# CACNA2D1 – Voltage-dependent calcium channel subunit alpha-2/delta-1, Homo sapiens (entries 1 to 212 of 637)

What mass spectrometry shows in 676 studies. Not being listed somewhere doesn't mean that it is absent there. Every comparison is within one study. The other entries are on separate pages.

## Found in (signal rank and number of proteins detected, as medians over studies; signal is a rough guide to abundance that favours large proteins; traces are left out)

- valve interstitial cells | rank 44 of 7600 (1 study)
- medulloblastoma tumor | rank 210 of 8300 (1 study)
- astrocytes (Homo sapiens with Severe acute respiratory syndrome coronavirus 2) | rank 220 of 5600 (1 study)
- premotor cortex | rank 180 of 3700 (1 study)
- CA1 region of hippocampus | rank 240 of 5300 (1 study)
- coronary artery smooth muscle cells | rank 220 of 3600 (2 studies, 210 to 230)
- granulosa cells | rank 240 of 4000 (4 studies, 210 to 350)
- perirhinal cortex | rank 280 of 4900 (1 study)
- osteoblasts | rank 340 of 7100 (1 study)
- entorhinal cortex | rank 280 of 4800 (1 study)
- astrocytes (Homo sapiens with Human immunodeficiency virus 1 with Severe acute respiratory syndrome coronavirus 2) | rank 310 of 5600 (1 study)
- temporal artery | rank 320 of 4200 (1 study)
- medulloblastoma | rank 430 of 7700 (2 studies, 200 to 660)
- occipital artery | rank 320 of 4200 (1 study)
- iPSC-derived cardioids | rank 370 of 4600 (1 study)
- cerebrospinal fluid | rank 170 of 740 (28 studies, middle half 130 to 210)
- skeletal muscle fibers | rank 300 of 2200 (7 studies, 190 to 710)
- temporal cortex | rank 450 of 4800 (2 studies, 370 to 530)
- midbrain organoids | rank 430 of 4400 (2 studies, 350 to 510)
- hippocampus | rank 420 of 4100 (4 studies, 300 to 480)
- thoracic aorta | rank 540 of 6800 (1 study)
- iris | rank 350 of 2800 (1 study)
- cerebral cortex | rank 480 of 4600 (6 studies, 300 to 640)
- cytotrophoblast progenitor cells | rank 390 of 2900 (1 study)
- RH36 cells | rank 490 of 4300 (1 study)
- 3D bone model | rank 450 of 3300 (1 study)
- muscle-tendon tissue | rank 430 of 3000 (1 study)
- soleus muscle | rank 540 of 4700 (2 studies, 340 to 740)
- hippocampal graft (Homo sapiens with Mus musculus) | rank 700 of 7600 (1 study)
- paraganglioma | rank 480 of 3500 (1 study)
- spinal cord | rank 240 of 820 (1 study)
- cancer-associated fibroblasts | rank 690 of 6700 (2 studies, 640 to 750)
- craniopharyngioma | rank 510 of 3600 (1 study)
- iPSC-derived neural cells | rank 790 of 8300 (1 study)
- TT cells | rank 800 of 8100 (1 study)
- right atrium | rank 640 of 5200 (2 studies, 560 to 730)
- dentate gyrus | rank 630 of 4900 (1 study)
- pancreatic β-like cell spheroids | rank 440 of 2400 (1 study)
- left atrium | rank 660 of 5300 (1 study)
- skeletal muscle | rank 420 of 2100 (17 studies, middle half 340 to 490)
- mitral valve | rank 500 of 3000 (1 study)
- high-grade glioma | rank 640 of 4600 (1 study)
- induced neurons | rank 750 of 5900 (5 studies, 550 to 1600)
- synovial membrane | rank 820 of 7000 (1 study)
- type 2 skeletal muscle fibers | rank 440 of 1900 (1 study)
- cortical organoids | rank 700 of 4900 (4 studies, 180 to 2300)
- KCNR cells | rank 940 of 8700 (1 study)
- pheochromocytoma cells | rank 620 of 3600 (1 study)
- interventricular septum | rank 770 of 5400 (1 study)
- olfactory bulb | rank 580 of 3000 (2 studies, 570 to 590)
- BE(2)-C cells | rank 920 of 7400 (1 study)
- hepatic stellate cells | rank 900 of 6400 (1 study)
- HFFF2 cells | rank 930 of 6700 (1 study)
- pleura | rank 850 of 5500 (1 study)
- motor cortex | rank 630 of 3000 (1 study)
- pancreatic cancer cells | rank 730 of 4000 (1 study)
- subcutaneous adipose tissue | rank 650 of 3100 (4 studies, 460 to 1200)
- cerebral organoids | rank 920 of 6100 (7 studies, 580 to 2000)
- left atrial appendage | rank 550 of 2200 (1 study)
- stem cell-derived islets | rank 820 of 4700 (1 study)
- dorsolateral prefrontal cortex | rank 640 of 2800 (1 study)
- heart left ventricle | rank 800 of 4300 (4 studies, 690 to 1600)
- cerebellum | rank 750 of 3700 (5 studies, 400 to 1800)
- cerebellar white matter | rank 370 of 890 (1 study)
- type 1 skeletal muscle fibers | rank 540 of 1900 (1 study)
- astrocytes | rank 870 of 4800 (2 studies, 310 to 1400)
- RPE1 cells | rank 850 of 4600 (3 studies, 480 to 2100)
- subplate | rank 360 of 830 (1 study)
- bone marrow mesenchymal stem cells | rank 950 of 5500 (2 studies, 700 to 1200)
- pluripotent stem cell-derived neurons | rank 820 of 4100 (1 study)
- blood serum | rank 280 of 480 (2 studies, 230 to 340)
- left ventricle | rank 920 of 5000 (5 studies, 690 to 1300)
- femoral artery | rank 800 of 3600 (1 study)
- white matter | rank 800 of 3600 (3 studies, 570 to 1400)
- dental pulp stem cells | rank 890 of 4400 (1 study)
- prefrontal cortex | rank 550 of 1600 (3 studies, 280 to 1000)
- Mast97 cells | rank 1300 of 8700 (1 study)
- myocardium | rank 750 of 2800 (1 study)
- carotid atherosclerotic plaque | rank 790 of 3000 (2 studies, 310 to 1300)
- aortic valve | rank 900 of 3800 (1 study)
- thyroid gland | rank 940 of 4100 (2 studies, 930 to 950)
- bone marrow mesenchymal stromal cells | rank 1000 of 4800 (2 studies, 740 to 1300)
- middle temporal gyrus | rank 840 of 3200 (1 study)
- differentiated SH-SY5Y cells | rank 540 of 1300 (1 study)
- iPSC-derived neuronal cells | rank 1300 of 7600 (1 study)
- brainstem | rank 950 of 4000 (1 study)
- brain | rank 1000 of 4500 (4 studies, 610 to 1600)
- endothelial cells | rank 1000 of 4300 (1 study)
- meninges | rank 800 of 2800 (2 studies, 280 to 1300)
- right atrial appendage | rank 980 of 3900 (1 study)
- colon submucosa/wall | rank 860 of 3000 (1 study)
- temporal lobe | rank 970 of 3800 (1 study)
- MAST109 cells | rank 1500 of 8700 (1 study)
- skeletal muscle myotubes | rank 930 of 3400 (2 studies, 330 to 1500)
- carotid artery | rank 750 of 2200 (1 study)
- cerebellar cortex | rank 460 of 790 (1 study)
- sensorimotor cortex | rank 930 of 3200 (1 study)
- DKFZ-BT40 cells | rank 1200 of 5600 (1 study)
- pericytes (Homo sapiens with Severe acute respiratory syndrome coronavirus 2) | rank 1300 of 6500 (1 study)
- thyroid | rank 760 of 2100 (2 studies, 590 to 940)
- cultured adipocytes | rank 1300 of 6000 (1 study)
- iPSC-derived neurons | rank 1400 of 6900 (5 studies, 530 to 1600)
- H4 cells | rank 1200 of 5100 (1 study)
- fibroblasts (Homo sapiens with Human betaherpesvirus 5) | rank 1400 of 6900 (1 study)
- Ewing sarcoma cells | rank 1500 of 7300 (1 study)
- occipital cortex | rank 1100 of 3800 (1 study)
- aortic smooth muscle cells | rank 1200 of 5300 (1 study)
- adipocytes | rank 1100 of 3700 (2 studies, 780 to 1300)
- SH-SY5Y cells | rank 1500 of 7300 (14 studies, middle half 1200 to 2000)
- blood plasma | rank 450 of 670 (7 studies, 270 to 570)
- bone marrow-derived mesenchymal stromal cells | rank 450 of 650 (1 study)
- visceral adipose tissue | rank 840 of 2300 (3 studies, 810 to 1000)
- pancreatic neuroendocrine neoplasm | rank 1500 of 7000 (1 study)
- cardiac fibroblasts | rank 1000 of 3200 (2 studies, 830 to 1200)
- SK-N-BE(2) cells | rank 1500 of 6600 (2 studies, 1100 to 1800)
- iPSC-derived midbrain dopaminergic neurons | rank 1500 of 6800 (2 studies, 580 to 2400)
- kidney tubulointerstitium | rank 1500 of 6800 (1 study)
- substantia nigra | rank 1300 of 4800 (3 studies, 550 to 1500)
- iPSC-derived cortical neurons | rank 1400 of 5500 (2 studies, 430 to 2300)
- frontal cortex | rank 1100 of 3700 (5 studies, 220 to 1600)
- pericytes (Homo sapiens with Human immunodeficiency virus 1 with Severe acute respiratory syndrome coronavirus 2) | rank 1500 of 6500 (1 study)
- heart | rank 980 of 2800 (5 studies, 910 to 1500)
- amygdala | rank 780 of 1700 (1 study)
- kidney tubular epithelial cells | rank 1800 of 9200 (1 study)
- urine | rank 880 of 2100 (6 studies, 460 to 1400)
- osteosarcoma cells | rank 1600 of 7100 (1 study)
- trigeminal ganglion | rank 920 of 2300 (1 study)
- mesangial cells | rank 1600 of 6800 (1 study)
- proximal tubular epithelial cells | rank 1500 of 6400 (1 study)
- 1BR3-hTERT cells | rank 1700 of 7400 (1 study)
- BT40 cells | rank 1300 of 4600 (1 study)
- cholangiocytes | rank 1700 of 7500 (1 study)
- trophectoderm stem cells | rank 1100 of 3000 (1 study)
- A673 cells | rank 1600 of 6300 (1 study)
- semen | rank 700 of 1300 (2 studies, 360 to 1000)
- brain organoids (Homo sapiens with Oropouche virus) | rank 1500 of 5200 (1 study)
- pericytes | rank 1600 of 6500 (1 study)
- adrenal medulla | rank 1000 of 2400 (1 study)
- hTERT RPE-1 cells | rank 1700 of 7100 (3 studies, 740 to 2500)
- MO3.13 cells | rank 1100 of 3100 (1 study)
- bile duct | rank 1400 of 4600 (1 study)
- iPSC-derived midbrain progenitor cells | rank 1700 of 6700 (1 study)
- SK-N-BE(2) cells (Homo sapiens with Human alphaherpesvirus 3) | rank 1600 of 5600 (1 study)
- DKFZ-BT66 cells | rank 1600 of 5700 (1 study)
- parietal cortex | rank 1300 of 3700 (1 study)
- ovary | rank 1300 of 3600 (2 studies, 1100 to 1500)
- cardiac microtissue | rank 1300 of 3300 (1 study)
- synovial fibroblasts | rank 1400 of 4100 (2 studies, 1200 to 1600)
- fibroblasts (Homo sapiens with Murine respirovirus) | rank 1900 of 7300 (1 study)
- spleen | rank 1300 of 3200 (1 study)
- brown adipocytes | rank 1200 of 3100 (1 study)
- ARPE-19 cells | rank 1800 of 6600 (2 studies, 820 to 2800)
- Tig120 fibroblasts | rank 1300 of 3500 (1 study)
- mesenchymal stem cells | rank 1800 of 6300 (3 studies, 1300 to 3000)
- breast | rank 1800 of 5900 (3 studies, 1500 to 3300)
- left ventricle myocardium | rank 1200 of 2700 (2 studies, 880 to 1500)
- fibroblasts | rank 1900 of 6800 (5 studies, 1200 to 2900)
- iPSC-derived astrocytes (Homo sapiens with JC polyomavirus) | rank 2000 of 7600 (1 study)
- myospheres | rank 1200 of 2500 (1 study)
- HFFF-TERT fibroblasts (Homo sapiens with human cytomegalovirus) | rank 1800 of 5800 (1 study)
- metastatic pancreatic ductal adenocarcinoma tumor | rank 2000 of 7000 (1 study)
- meningioma | rank 1100 of 2100 (1 study)
- SK-N-SH cells | rank 1400 of 3300 (1 study)
- colon | rank 1700 of 4800 (3 studies, 1200 to 1900)
- GSC456 glioblastoma stem cells | rank 2000 of 7000 (1 study)
- HFFF-TERT fibroblasts (Homo sapiens with Human betaherpesvirus 5) | rank 2000 of 7000 (2 studies, 1900 to 2200)
- internal thoracic artery endothelial cells | rank 1400 of 3000 (1 study)
- NB1 cells | rank 2300 of 8300 (2 studies, 720 to 3800)
- Merkel cell carcinoma xenograft tumor (Homo sapiens with Mus musculus) | rank 2600 of 11000 (1 study)
- iPSC-derived endothelial cells | rank 2100 of 6700 (1 study)
- adrenal gland | rank 2000 of 6300 (3 studies, 1300 to 2900)
- 22Rv1 cells | rank 1800 of 5100 (5 studies, 1000 to 2300)
- COR-L24 cells | rank 2400 of 8500 (1 study)
- pancreatic tumor | rank 2300 of 8200 (2 studies, 1400 to 3300)
- naive pluripotent stem cells | rank 1700 of 4300 (1 study)
- RD cells (Homo sapiens with Enterovirus A71) | rank 1300 of 2600 (1 study)
- gingival fibroblasts (Homo sapiens with Human alphaherpesvirus 1) | rank 1900 of 5200 (1 study)
- PeTa cells | rank 1600 of 3700 (1 study)
- HFFF2 cells (Homo sapiens with Human betaherpesvirus 5) | rank 2200 of 6800 (1 study)
- medulla oblongata | rank 1400 of 2900 (1 study)
- embryoid bodies | rank 2600 of 9500 (1 study)
- iPSC-derived cardiomyocytes | rank 2100 of 6100 (6 studies, 1300 to 4100)
- TIG-3 cells | rank 2200 of 6700 (1 study)
- meibomian gland carcinoma cells | rank 1600 of 3800 (1 study)
- CD4+CCR6+ T cells | rank 1900 of 5000 (1 study)
- Purkinje cells | rank 1600 of 3400 (1 study)
- olfactory mucosa | rank 1600 of 3300 (1 study)
- blood outgrowth endothelial cells | rank 2500 of 8300 (1 study)
- glioblastoma stem cells | rank 1400 of 2500 (1 study)
- cardiac organoids | rank 2000 of 5200 (2 studies, 1600 to 2500)
- SK-N-SH cells (Homo sapiens with West Nile virus) | rank 1600 of 3200 (1 study)
- kidney | rank 1900 of 4500 (3 studies, 1500 to 3100)
- placenta barrier model | rank 2400 of 7000 (1 study)
- pancreatic islets | rank 2000 of 5200 (2 studies, 1700 to 2400)
- LX-2 cells | rank 2400 of 7300 (2 studies, 890 to 4000)
- appendix | rank 1300 of 2000 (1 study)
- skull bone marrow | rank 1900 of 4300 (1 study)
- WI-38 cells | rank 1400 of 2500 (1 study)
- iPSC-derived astrocytes | rank 2400 of 6800 (4 studies, 1700 to 2500)
- dermal fibroblasts | rank 2200 of 5700 (8 studies, middle half 1600 to 2400)
- cardiac endothelial cells | rank 2700 of 8400 (1 study)
- sperm | rank 2400 of 6800 (2 studies, 1000 to 3800)
- SK-N-SH cells (Homo sapiens with Japanese encephalitis virus) | rank 1700 of 3200 (1 study)
- kidney cortex | rank 2300 of 6200 (1 study)
- urinary bladder | rank 2000 of 4600 (1 study)
- RD cells | rank 2600 of 7700 (2 studies, 1500 to 3600)
- aortic endothelial cells | rank 2700 of 8600 (1 study)
- LGG275 astrocytoma cells | rank 2200 of 5300 (1 study)
- WaGa cells (Homo sapiens with Merkel cell polyomavirus) | rank 2000 of 4200 (1 study)
- skin fibroblasts | rank 2000 of 4400 (7 studies, 1000 to 3100)
- brainstem organoids | rank 1700 of 3000 (1 study)
- liver endothelial cells | rank 2800 of 8400 (1 study)